# C49C3.9 (CUB_2 domain-containing protein) in Caenorhabditis elegans

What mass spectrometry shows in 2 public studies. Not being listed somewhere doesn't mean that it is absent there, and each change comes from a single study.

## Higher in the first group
- whole L1 larvae of Caenorhabditis elegans (wild type N2); UV-B (60 mJ/cm2, 6 h) vs mock treatment: 6.2x (n=5)
- whole L1 larvae of Caenorhabditis elegans lin-52(n771) mutants; UV-B (60 mJ/cm2, 6 h) vs mock treatment: 9.1x (n=5)
- whole adult Caenorhabditis elegans worms fed E. coli HT115; tif-1A RNAi vs control RNAi at adult day 12: 1.5x (n=5)